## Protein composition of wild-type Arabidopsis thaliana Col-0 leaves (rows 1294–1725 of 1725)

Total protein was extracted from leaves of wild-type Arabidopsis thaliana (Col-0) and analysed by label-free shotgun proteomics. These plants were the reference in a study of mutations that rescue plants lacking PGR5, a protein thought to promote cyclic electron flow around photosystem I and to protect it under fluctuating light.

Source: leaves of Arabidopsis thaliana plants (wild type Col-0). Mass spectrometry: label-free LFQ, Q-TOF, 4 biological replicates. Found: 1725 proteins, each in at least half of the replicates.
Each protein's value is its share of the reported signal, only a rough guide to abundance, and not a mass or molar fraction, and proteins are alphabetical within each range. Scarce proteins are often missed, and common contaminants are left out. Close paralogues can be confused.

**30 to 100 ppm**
Gene,Name
AARE,Acylamino-acid-releasing enzyme
AATP2/AATP1,"ADP,ATP carrier protein 2, chloroplastic"
ABCI7,"Protein ABCI7, chloroplastic"
ACBP4,Acyl-CoA-binding domain-containing protein 4
ACC1,Acetyl-CoA carboxylase 1
ACT11,Actin-11
ACX1,Peroxisomal acyl-coenzyme A oxidase 1
ACX2,"Acyl-coenzyme A oxidase 2, peroxisomal"
AGD9/AGD8,Probable ADP-ribosylation factor GTPase-activating protein AGD9
AHASS2,"Acetolactate synthase small subunit 2, chloroplastic"
AIG2LB,AIG2-like protein B
AILP1,Aluminum induced protein with YGL and LRDR motifs
AIP1-2,Actin-interacting protein 1-2
AKHSDH1,"Bifunctional aspartokinase/homoserine dehydrogenase 1, chloroplastic"
AKHSDH2,"Bifunctional aspartokinase/homoserine dehydrogenase 2, chloroplastic"
AKR2B,Ankyrin repeat domain-containing protein 2B
ALDH10A9,"Aminoaldehyde dehydrogenase ALDH10A9, peroxisomal"
ALDH12A1,"Delta-1-pyrroline-5-carboxylate dehydrogenase 12A1, mitochondrial"
AOC4,"Allene oxide cyclase 4, chloroplastic"
APA3,Aspartic proteinase A3
ARP4,Actin-related protein 4
ASD1,Alpha-L-arabinofuranosidase 1
At1g01170,At1g01170
At1g02150,Pentatricopeptide repeat-containing protein At1g02150
At1g02475,Polyketide cyclase/dehydrase and lipid transport superfamily protein
At1g04040,At1g04040/F21M11_2
At1g04680,Probable pectate lyase 1
At1g14345,NAD(P)-linked oxidoreductase superfamily protein
At1g16350/IMPDH,Inosine-5'-monophosphate dehydrogenase 2
At1g23180,ARM repeat superfamily protein
At1g28350,"Tyrosine--tRNA ligase 2, cytoplasmic"
At1g29470,Probable methyltransferase PMT24
At1g30630,Coatomer subunit epsilon-1
At1g33040,Nascent polypeptide-associated complex subunit alpha-like protein 5
At1g36280,Adenylosuccinate lyase
At1g50450,At1g50450/F11F12_20
At1g52730,Serine-threonine kinase receptor-associated protein
At1g56700,"Peptidase C15, pyroglutamyl peptidase I-like protein"
At1g60000,AT1G60000 protein
At1g62640,"Beta-ketoacyl-[acyl-carrier-protein] synthase III, chloroplastic"
At1g63660,GMP synthase (glutamine-hydrolyzing)
At1g65010,"Putative WEB family protein At1g65010, chloroplastic"
At1g67680,Signal recognition particle subunit SRP72
At1g70570,Anthranilate phosphoribosyltransferase
At1g74260,"Probable phosphoribosylformylglycinamidine synthase, chloroplastic/mitochondrial"
At2g05830,Methylthioribose-1-phosphate isomerase
At2g17340,Damage-control phosphatase At2g17340
At2g26340,DUF7880 domain-containing protein
At2g30170,Probable protein phosphatase 2C 26
At2g30695,peptidylprolyl isomerase
At2g31390/At1g06030,Probable fructokinase-1
At2g33210,"Chaperonin CPN60-like 1, mitochondrial"
At2g36835,Expressed protein
At2g37500,"Arginine biosynthesis bifunctional protein ArgJ, chloroplastic"
At2g45060,Alanine-tRNA ligase
At2g45990,Ribosomal RNA small subunit methyltransferase G
AT2S2/AT2S4,2S seed storage protein 2
At3g02200,Eukaryotic translation initiation factor 3 subunit M
At3g02770/At5g16450,Putative 4-hydroxy-4-methyl-2-oxoglutarate aldolase 1
At3g02880,Probable inactive receptor kinase At3g02880
At3g12260,NADH dehydrogenase [ubiquinone] 1 alpha subcomplex subunit 6
At3g12800,"Peroxisomal 2,4-dienoyl-CoA reductase [(3E)-enoyl-CoA-producing]"
At3g13860,"Chaperonin CPN60-like 2, mitochondrial"
At3g18860,AT3g18860/MCB22_3
At3g28300/At3g28290,UPF0496 protein At3g28300
At3g53040,Late embryogenesis abundant protein At3g53040
At3g57050,"Cystathionine beta-lyase, chloroplastic"
At3g59020,Importin beta-like SAD2 homolog
At3g59780,Rhodanese/Cell cycle control phosphatase superfamily protein
At3g62360,Carbohydrate-binding-like fold
At4g13180,AT4g13180/F17N18_70
At4g18810,At4g18810
At4g19880,Glutathione S-transferase family protein
At4g26870,"Aspartate--tRNA ligase 1, cytoplasmic"
At4g36195,Prolyl carboxypeptidase like protein
At4g36700,Vicilin-like seed storage protein At4g36700
At5g01670,At5g01670
At5g12950,Proline-tRNA ligase (DUF1680)
At5g14590,"Isocitrate dehydrogenase [NADP], chloroplastic/mitochondrial"
At5g16590,Probable inactive receptor kinase At5g16590
At5g20160,AT5g20160/F5O24_50
At5g34940,Heparanase-like protein 3
At5g39410,Probable mitochondrial saccharopine dehydrogenase-like oxidoreductase At5g39410
At5g47030,"ATP synthase subunit delta', mitochondrial"
At5g47890,NADH dehydrogenase [ubiquinone] 1 alpha subcomplex subunit 2
At5g48960,"HAD-superfamily hydrolase, subfamily IG, 5'-nucleotidase"
At5g53140,Probable protein phosphatase 2C 76
At5g53850,Probable bifunctional methylthioribulose-1-phosphate dehydratase/enolase-phosphatase E1
At5g63680,Pyruvate kinase
At5g65840,Thioredoxin superfamily protein
ATO,Splicing factor SF3a60 homolog
B''GAMMA/B''BETA,Probable serine/threonine protein phosphatase 2A regulatory subunit B''gamma
BCAT5,"Branched-chain-amino-acid aminotransferase 5, chloroplastic"
BGAL1,Beta-galactosidase 1
BPG2,"GTP-binding protein BRASSINAZOLE INSENSITIVE PALE GREEN 2, chloroplastic"
BRO1,Vacuolar-sorting protein BRO1
BXL2,Probable beta-D-xylosidase 2
CAD1,Probable cinnamyl alcohol dehydrogenase 1
CAD7,Cinnamyl alcohol dehydrogenase 7
CAO,"Signal recognition particle 43 kDa protein, chloroplastic"
CAP1,Cyclase-associated protein 1
CBF5,H/ACA ribonucleoprotein complex subunit 4
CBSCBS2,SNF1-related protein kinase regulatory subunit gamma-1-like
CCR1,Cinnamoyl-CoA reductase 1
CDI,Protein CDI
CEP3,KDEL-tailed cysteine endopeptidase CEP3
CGLD11,Uncharacterized protein
CGS1,"Cystathionine gamma-synthase 1, chloroplastic"
CHI1,Chalcone--flavanone isomerase 1
ChlADR1,"NADPH-dependent aldehyde reductase 1, chloroplastic"
CINV1/CINV2,Alkaline/neutral invertase CINV1
CIP1,COP1-interactive protein 1
CLPF,"Clp protease adapter protein ClpF, chloroplastic"
CLPP2,"ATP-dependent Clp protease proteolytic subunit 2, mitochondrial"
CML14,Probable calcium-binding protein CML14
CPN10-1,"10 kDa chaperonin 1, chloroplastic"
CRD,12S seed storage protein CRD
CRL2,At2g33600
CRRSP38,Cysteine-rich repeat secretory protein 38
CSN4,COP9 signalosome complex subunit 4
CYP28,"Peptidyl-prolyl cis-trans isomerase CYP28, chloroplastic"
CYP84A1,Cytochrome P450 84A1
CYP97A3,"Protein LUTEIN DEFICIENT 5, chloroplastic"
CYP97C1,"Carotene epsilon-monooxygenase, chloroplastic"
DAC,AT3g17930/MEB5_15
DCP5,Protein decapping 5
DEK4,DEK domain-containing chromatin-associated protein 4
DHDPS2,"4-hydroxy-tetrahydrodipicolinate synthase 2, chloroplastic"
DHS1,"Phospho-2-dehydro-3-deoxyheptonate aldolase 1, chloroplastic"
DIT2-1,"Dicarboxylate transporter 2.1, chloroplastic"
DRP1C,Phragmoplastin DRP1C
DRP1E/DRP1D,Phragmoplastin DRP1E
DRP2A,Dynamin-2A
DSK2B/DSK2A,Ubiquitin domain-containing protein DSK2b
DSP4,"Phosphoglucan phosphatase DSP4, chloroplastic"
ECA4/ECA1,"Calcium-transporting ATPase 4, endoplasmic reticulum-type"
ECI2,"Enoyl-CoA delta isomerase 2, peroxisomal"
ECT2,YTH domain-containing protein ECT2
EIF4A3,Eukaryotic initiation factor 4A-III homolog
EIF4B3,Eukaryotic translation initiation factor 4B3
EIF4E1,Eukaryotic translation initiation factor 4E-1
EIF5B1,Eukaryotic translation initiation factor 5B
EMB1144,"Chorismate synthase, chloroplastic"
EMB2004,RNI-like superfamily protein
EMB2369,"Leucine--tRNA ligase, chloroplastic/mitochondrial"
EMB2738,GTPase Der
EMB3004,"Bifunctional 3-dehydroquinate dehydratase/shikimate dehydrogenase, chloroplastic"
ERD10,Dehydrin ERD10
F15G16.210,Eukaryotic aspartyl protease family protein
F15H11.2,At1g70770
F17A17.1,"Putative ribulose-1,5-bisphosphate carboxylase/oxygenase small subunit N-methyltransferase I"
F18L15.150,
F26K9_270,Small nuclear ribonucleoprotein Sm D2
F3H,"Naringenin,2-oxoglutarate 3-dioxygenase"
F8J2_90,Transcriptional activator (DUF662)
F9D12.8,F9D12.8 protein
FD1,"Ferredoxin-1, chloroplastic"
FD2,"Ferredoxin-2, chloroplastic"
FER4,"Ferritin-4, chloroplastic"
FIP1,GEM-like protein 1
FLA1,Fasciclin-like arabinogalactan protein 1
FLAP1,"FLUCTUATING-LIGHT-ACCLIMATION protein 1, chloroplastic"
FLN1,"Fructokinase-like 1, chloroplastic"
FLN2,"Fructokinase-like 2, chloroplastic"
FMT,Clustered mitochondria protein
FOLD2,Bifunctional protein FolD 2
FPS1,"Farnesyl pyrophosphate synthase 1, mitochondrial"
FREE1,Protein FREE1
G6PD5,"Glucose-6-phosphate 1-dehydrogenase 5, cytoplasmic"
GAL1,Galactokinase
GAPCP1/GAPCP2,"Glyceraldehyde-3-phosphate dehydrogenase GAPCP1, chloroplastic"
GATA,"Glutamyl-tRNA(Gln) amidotransferase subunit A, chloroplastic/mitochondrial"
GDPDL1,Glycerophosphodiester phosphodiesterase GDPDL1
GDPDL3,Glycerophosphodiester phosphodiesterase GDPDL3
GET3B,ATPase GET3B
GH3.15,Indole-3-acetic acid-amido synthetase GH3.15
GLL22,GDSL esterase/lipase 22
GLN1-1,Glutamine synthetase cytosolic isozyme 1-1
GLN1-2,Glutamine synthetase cytosolic isozyme 1-2
GLN1-3,Glutamine synthetase cytosolic isozyme 1-3
GLX2-2,Hydroxyacylglutathione hydrolase cytoplasmic
GPX6,"Probable phospholipid hydroperoxide glutathione peroxidase 6, mitochondrial"
GRF8,14-3-3-like protein G-BOX factor 14 kappa
GRXC1,Glutaredoxin-C1
GSTF2/GSTF3,Glutathione S-transferase F2
GSTL3,Glutathione S-transferase L3
GYRA,"DNA gyrase subunit A, chloroplastic/mitochondrial"
GYRBM,"DNA gyrase subunit B, mitochondrial"
HAT,Zinc finger BED domain-containing protein DAYSLEEPER
HEN2,DExH-box ATP-dependent RNA helicase DExH10
HEXO1,Beta-hexosaminidase 1
HEXO3,Beta-hexosaminidase 3
HIPL1,HIPL1 protein
HMGS,Hydroxymethylglutaryl-CoA synthase
HS1,Stress-response A/B barrel domain-containing protein HS1
HSP70-2/HSP70-18,Heat shock 70 kDa protein 2
HTH,Protein HOTHEAD
HXK1,Hexokinase-1
IBI1,"Aspartate--tRNA ligase 2, cytoplasmic"
IDH6,"Isocitrate dehydrogenase [NAD] catalytic subunit 6, mitochondrial"
IGPS,"Indole-3-glycerol phosphate synthase, chloroplastic"
ILP1,F20D23.9 protein
IPP1,"Isopentenyl-diphosphate Delta-isomerase I, chloroplastic"
IQD2,Protein IQ-DOMAIN 2
IRP5,Alba DNA/RNA-binding protein
ISE2,DExH-box ATP-dependent RNA helicase DExH15 chloroplastic
ISPD,"2-C-methyl-D-erythritol 4-phosphate cytidylyltransferase, chloroplastic"
ISPE,"4-diphosphocytidyl-2-C-methyl-D-erythritol kinase, chloroplastic"
KCS19,3-ketoacyl-CoA synthase 19
LKHA4,Leucine aminopeptidase
LSMT-L,"[Fructose-bisphosphate aldolase]-lysine N-methyltransferase, chloroplastic"
MAGO,Protein mago nashi homolog
MAH20.10,Ribosomal RNA small subunit methyltransferase J
MAJ23.90,AT5g10730/MAJ23_90
MAP65-1/MAP65-2,65-kDa microtubule-associated protein 1
MDAR4,"Monodehydroascorbate reductase 4, peroxisomal"
MED24.18,Thioredoxin family protein
MFC16.13,Small nuclear ribonucleoprotein-associated protein
Mge2,"GrpE protein homolog 2, mitochondrial"
MJC20.7,Metal-dependent protein hydrolase
MLP1,At1g14950/F10B6_18
MMT1,Methionine S-methyltransferase
MORF9,"Multiple organellar RNA editing factor 9, chloroplastic"
MRF3,MA3 DOMAIN-CONTAINING TRANSLATION REGULATORY FACTOR 3
MRO11.7,GPI-anchored adhesin-like protein
MS2,5-methyltetrahydropteroyltriglutamate--homocysteine methyltransferase 2
MSBP1,Membrane steroid-binding protein 1
MUF9.9,Protein transport protein Sec61 subunit beta
MURE,"UDP-N-acetylmuramoyl-L-alanyl-D-glutamate--2,6-diaminopimelate ligase MurE homolog, chloroplastic"
MXC17.8,AT5g24690/MXC17_8
NAD-ME2,"NAD-dependent malic enzyme 2, mitochondrial"
NAGLU,Alpha-N-acetylglucosaminidase
NCA1,Protein NCA1
ndhK,"NAD(P)H-quinone oxidoreductase subunit K, chloroplastic"
ndhU,"NAD(P)H-quinone oxidoreductase subunit U, chloroplastic"
NIA1,Nitrate reductase [NADH] 1
NLP3,"Omega-amidase, chloroplastic"
NSP5,Thiohydroximate-O-sulfate sulfur/sulfate-lyase (nitrile-forming) NSP5
OEP162,"Outer envelope pore protein 16-2, chloroplastic"
OEP37,"Outer envelope pore protein 37, chloroplastic"
OEP80,"Outer envelope protein 80, chloroplastic"
OVA1,"Methionine--tRNA ligase, chloroplastic/mitochondrial"
P5CSB/P5CSA,Delta-1-pyrroline-5-carboxylate synthase B
PAB,"Protein IN CHLOROPLAST ATPASE BIOGENESIS, chloroplastic"
PAP1,"Probable plastid-lipid-associated protein 1, chloroplastic"
PAP10,Purple acid phosphatase 10
PAPP5,Serine/threonine-protein phosphatase 5
PATL4,Patellin-4
PBD1,Proteasome subunit beta type-2-A
PER17,Peroxidase 17
PER31,Peroxidase 31
PER57,Peroxidase 57
PFD2,Prefoldin subunit 2
PHOS32,Universal stress protein PHOS32
PHOT2,Phototropin-2
PICC,Early endosome antigen
PIFI,"Protein POST-ILLUMINATION CHLOROPHYLL FLUORESCENCE INCREASE, chloroplastic"
PLC2/PLC7,Phosphoinositide phospholipase C 2
PLDDELTA,Phospholipase D delta
PNSL4,"Photosynthetic NDH subunit of lumenal location 4, chloroplastic"
PP2AA1,Serine/threonine-protein phosphatase 2A 65 kDa regulatory subunit A alpha isoform
PP2AA3,Serine/threonine-protein phosphatase 2A 65 kDa regulatory subunit A gamma isoform
PPD3,"PsbP domain-containing protein 3, chloroplastic"
PPOX2,"Protoporphyrinogen oxidase 2, chloroplastic/mitochondrial"
PRORP1,"Proteinaceous RNase P 1, chloroplastic/mitochondrial"
PSA3,"Photosystem I assembly factor PSA3, chloroplastic"
PSAT2,"Phosphoserine aminotransferase 2, chloroplastic"
PSY1,"Phytoene synthase 1, chloroplastic"
PTAC10,Protein PLASTID TRANSCRIPTIONALLY ACTIVE 10
PTAC17,At1g80480
PTAC5,"Protein disulfide isomerase pTAC5, chloroplastic"
PTAC6,"PLASTID TRANSCRIPTIONALLY ACTIVE protein 6, chloroplastic"
PTEN2A,"Phosphatidylinositol 3,4,5-trisphosphate 3-phosphatase and protein-tyrosine-phosphatase PTEN2A"
PYRD,"Riboflavin biosynthesis protein PYRD, chloroplastic"
QPT,"Nicotinate-nucleotide pyrophosphorylase [carboxylating], chloroplastic"
RABB1C,Ras-related protein RABB1c
RABD2C,Ras-related protein RABD2c
RAD23C,Ubiquitin receptor RAD23c
RAD52-2,"DNA repair RAD52-like protein 2, chloroplastic"
RAF1.2,"Rubisco accumulation factor 1.2, chloroplastic"
RANGAP1,RAN GTPase-activating protein 1
RBB1,A-kinase anchor-like protein
RBCX2,"Chaperonin-like RbcX protein 2, chloroplastic"
RBGD2,Putative RNA-binding protein
RBP47A/RBP47C/RBP47C',Polyadenylate-binding protein RBP47A
RFS6,Probable galactinol--sucrose galactosyltransferase 6
RGGA,RGG repeats nuclear RNA binding protein A
RGGB,RGG repeats nuclear RNA binding protein B
RH38,DEAD-box ATP-dependent RNA helicase 38
RHD3,Protein ROOT HAIR DEFECTIVE 3
RHM2,"Trifunctional UDP-glucose 4,6-dehydratase/UDP-4-keto-6-deoxy-D-glucose 3,5-epimerase/UDP-4-keto-L-rhamnose-reductase RHM2"
RIBA1,"Bifunctional riboflavin biosynthesis protein RIBA 1, chloroplastic"
RNU1,U1 small nuclear ribonucleoprotein 70 kDa
RPL19C,Large ribosomal subunit protein eL19y
rpl23-A,Large ribosomal subunit protein uL23cz/uL23cy
RPN8A/RPN8B,26S proteasome non-ATPase regulatory subunit 7 homolog A
RPS11A/RPS11B,Small ribosomal subunit protein uS17z
RPS5B,Small ribosomal subunit protein uS7y
RPT2/At3g49970,Root phototropism protein 2
RS2Z32,Serine/arginine-rich splicing factor RS2Z32
SAHH2,Adenosylhomocysteinase 2
SAL1,"3'(2'),5'-bisphosphate nucleotidase 1"
SAP130B/SAP130A,Spliceosome-associated protein 130 B
SAP2,Eukaryotic aspartyl protease family protein
SBP2,Selenium-binding protein 2
SBT1.3,Subtilisin-like protease SBT1.3
SBT1.6,Subtilisin-like protease SBT1.6
SCPL8/SCPL13,Serine carboxypeptidase-like 8
SDH5,"Succinate dehydrogenase subunit 5, mitochondrial"
SELO,Selenoprotein O
SGT1B,Protein SGT1 homolog B
SHM2,"Serine hydroxymethyltransferase 2, mitochondrial"
SKD1,Protein SUPPRESSOR OF K(+) TRANSPORT GROWTH DEFECT 1
SKS17,AT5g66920/MUD21_18
SKS6,SKU5-similar 6
SLP1,SPFH/Band 7/PHB domain-containing membrane-associated protein family
SOQ1,"Protein SUPPRESSOR OF QUENCHING 1, chloroplastic"
SPI-1,At1g71950
SPP,"Stromal processing peptidase, chloroplastic"
SPPA,"Serine protease SPPA, chloroplastic"
SPS1,Sucrose-phosphate synthase 1
SRK2I/SRK2D/SRK2E,Serine/threonine-protein kinase SRK2I
STR10,Rhodanese-like domain-containing protein 10
STR16,"Thiosulfate sulfurtransferase 16, chloroplastic"
SVB,At1g56580/F25P12_18
SYP71,Syntaxin-71
T22K7_10,Nicalin
TATA,"Sec-independent protein translocase protein TATA, chloroplastic"
TGG2,Myrosinase 2
TIC100,Protein TIC 100
TIC214,Protein TIC 214
TIC56,"Protein TIC 56, chloroplastic"
TIF3A1,Eukaryotic translation initiation factor 3 subunit A
TIF3D1,Eukaryotic translation initiation factor 3 subunit D
TIP2-1,Aquaporin TIP2-1
TMN2/TMN3/TMN4,Transmembrane 9 superfamily member 2
TMN9,Transmembrane 9 superfamily member 9
TOL1,TOM1-like protein 1
TOM7-1,Mitochondrial import receptor subunit TOM7-1
TPR4,Tetratricopeptide repeat (TPR)-like superfamily protein
TRAPPC3,Trafficking protein particle complex subunit
TSBTYPE2,tryptophan synthase
TWN2,"Valine--tRNA ligase, mitochondrial 1"
UBC27,Ubiquitin-conjugating enzyme E2 27
UBP6,Ubiquitin carboxyl-terminal hydrolase 6
UMK3/UMK1/UMK2,UMP-CMP kinase 3
UP3,Stress-response A/B barrel domain-containing protein UP3
USP,Adenine nucleotide alpha hydrolases-like superfamily protein
UVR8,Ultraviolet-B receptor UVR8
UXS3/UXS5,UDP-glucuronic acid decarboxylase 3
VCS,Enhancer of mRNA-decapping protein 4
VDE1,"Violaxanthin de-epoxidase, chloroplastic"
VLN2,Villin-2
VPS26B/VPS26A,Vacuolar protein sorting-associated protein 26B
VSR4/VSR3,Vacuolar-sorting receptor 4
WCRKC1,"Thioredoxin-like 3-1, chloroplastic"
WDL4,Protein WVD2-like 4
WLIM1,LIM domain-containing protein WLIM1
WPP2/WPP1,WPP domain-containing protein 2
XK2,Xylulose kinase 2
Y3IP1,"Ycf3-interacting protein 1, chloroplastic"

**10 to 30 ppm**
Gene,Protein
At1g21670,DPP6 amino-terminal domain protein
At1g48610,Putative DNA-binding protein At1g48610
At1g57770,FAD/NAD(P)-binding oxidoreductase family protein
At2g28490,Vicilin-like seed storage protein At2g28490
At4g31210,DNA topoisomerase
ATEH2,Calcium-binding EF hand family protein
ATR1,NADPH--cytochrome P450 reductase 1
ATS3,Embryo-specific protein ATS3
BGAL8,Beta-galactosidase 8
BGLU19,Beta-glucosidase 19
BLP3,Biotin/lipoyl attachment domain-containing protein
BOB1,Protein BOBBER 1
CAS1,Cycloartenol synthase
CBSDUFCH1,"Putative DUF21 domain-containing protein At3g13070, chloroplastic"
COQ9,Ubiquinone biosynthesis protein
COX6B-1,Cytochrome c oxidase subunit 6b-1
CUL1,Cullin-1
CYP71B7/CYP71B28,Cytochrome P450 71B7
DJ1B,Protein DJ-1 homolog B
EIF6-2,Eukaryotic translation initiation factor 6-2
ERF1-1,Eukaryotic peptide chain release factor subunit 1-1
FLR1,Leucine-rich repeat protein FLOR 1
FSD3,"Superoxide dismutase [Fe] 3, chloroplastic"
FTSH9/FTSH7,"ATP-dependent zinc metalloprotease FTSH 9, chloroplastic"
G6PD2/G6PD3,"Glucose-6-phosphate 1-dehydrogenase 2, chloroplastic"
GRXS14,"Monothiol glutaredoxin-S14, chloroplastic"
GRXS17,Monothiol glutaredoxin-S17
HCF164,"Thioredoxin-like protein HCF164, chloroplastic"
HFLX,"GTP-binding protein, HflX"
HLB1,Protein HLB1
HON4,At3g18035
HOP2,Hsp70-Hsp90 organizing protein 2
HPD,4-hydroxyphenylpyruvate dioxygenase
ILA,Protein ILITYHIA
KAT5,"3-ketoacyl-CoA thiolase 5, peroxisomal"
LA1,La protein 1
LPA2,Protein LPA2
LSF2,"Phosphoglucan phosphatase LSF2, chloroplastic"
MDH2,"Malate dehydrogenase 2, cytoplasmic"
MEE13.8,P-loop containing nucleoside triphosphate hydrolases superfamily protein
MPC4,Mitochondrial pyruvate carrier 4
NFS2,"Cysteine desulfurase 1, chloroplastic"
NOL,"Chlorophyll(ide) b reductase NOL, chloroplastic"
ORP3C,Oxysterol-binding protein-related protein 3C
OVA5,"Lysine--tRNA ligase, chloroplastic/mitochondrial"
PAL3,Phenylalanine ammonia-lyase 3
PDIL1-6,Protein disulfide isomerase-like 1-6
PEX11E,Peroxisomal membrane protein 11E
PME18,Pectinesterase/pectinesterase inhibitor 18
PRP8B/PRP8A,Pre-mRNA-processing-splicing factor 8B
PSP,"Phosphoserine phosphatase, chloroplastic"
PTP1,Protein-tyrosine-phosphatase PTP1
PXM16,"Insulin-degrading enzyme-like 1, peroxisomal"
RBP45C,Polyadenylate-binding protein RBP45C
RPL18AC,Large ribosomal subunit protein eL20x
rpoB,DNA-directed RNA polymerase subunit beta
rpoC1,DNA-directed RNA polymerase subunit beta'
SCL30A,Serine/arginine-rich SC35-like splicing factor SCL30A
SCPL26,Serine carboxypeptidase-like 26
SDH2-1/SDH2-2,"Succinate dehydrogenase [ubiquinone] iron-sulfur subunit 1, mitochondrial"
SEC24A,Protein transport protein SEC24 A
STL2P,SEC12-like protein 2
UGT78D1,Flavonol-3-O-rhamnosyltransferase
UGT85A2,UDP-glycosyltransferase 85A2
VHA-G1,V-type proton ATPase subunit G1

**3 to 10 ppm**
Gene,Protein name
At5g17530,"phosphoglucomutase (alpha-D-glucose-1,6-bisphosphate-dependent)"
CCB1,"Protein COFACTOR ASSEMBLY OF COMPLEX C SUBUNIT B CCB1, chloroplastic"
DRP3A,Dynamin-related protein 3A
NMT1,Glycylpeptide N-tetradecanoyltransferase 1
OEP163,"Outer envelope pore protein 16-3, chloroplastic/mitochondrial"
VCR,Varicose-related protein